# PRM15 – Phosphoribomutase, Saccharomyces cerevisiae [Q03262]

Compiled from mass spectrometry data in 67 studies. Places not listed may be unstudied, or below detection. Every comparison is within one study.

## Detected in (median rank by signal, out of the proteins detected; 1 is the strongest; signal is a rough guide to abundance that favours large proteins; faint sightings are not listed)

* cultured cells | #1300 of 3400 (61 studies, middle half 1000 to 1700)
* meiotic cells | #1400 of 2600 (1 study)

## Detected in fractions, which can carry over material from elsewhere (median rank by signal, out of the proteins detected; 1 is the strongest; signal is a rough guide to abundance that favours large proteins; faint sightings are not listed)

* cultured cells, soluble fraction | #410 of 1800 (1 study)
* cultured cells, nucleus | #930 of 3300 (1 study)
* cultured cells, chromatin | #1300 of 4600 (1 study)

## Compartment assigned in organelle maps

* cytosol | yeast cells

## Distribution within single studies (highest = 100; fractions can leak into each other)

* fractions of cultured cells: whole 100, carbonate-washed membranes 83, ER membranes, Rtn1 immunoisolation 53, crude membranes 43
* fractions of cultured cells: cytosol 100, 24,000 g pellet 19, 12,000 g pellet 18, 1,000 g pellet 14, down to 3,000 g pellet 8

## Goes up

* tunicamycin (4 h) vs untreated [wild-type Saccharomyces cerevisiae cells grown in SCD medium]: 1.5× (n=4)
* 42 °C for 60 min vs 25 °C, Hsf1-depleted Msn2/4-deleted cells [Saccharomyces cerevisiae cells]: 2.9× (n=3)
* 37 °C for 60 min vs 25 °C, Hsf1-depleted Msn2/4-deleted cells [Saccharomyces cerevisiae cells]: 3.3× (n=3)
* 42 °C for 30 min vs 25 °C, Hsf1-depleted Msn2/4-deleted cells [Saccharomyces cerevisiae anchor-away strain cells]: 1.8× (n=3)
* ubc4 deletion vs wild type [exponentially growing Saccharomyces cerevisiae W303 cells in YEPD medium at 25 °C]: 1.3× (n=3)
* 41°C for 4 h vs 25°C, in wild-type [Saccharomyces cerevisiae BY4741 cells grown in YPD]: 2.3× (n=3)
* desiccated and rehydrated soluble fraction vs total lysate [clarified lysate of Saccharomyces cerevisiae BY4742 cells from log-phase culture]: 1.8× (n=3)

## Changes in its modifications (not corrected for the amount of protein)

* S158 phosphorylation (Q03262): 8 days of starvation vs exponential growth, both untreated [Saccharomyces cerevisiae cells grown in SD medium]: 11× higher (n=3)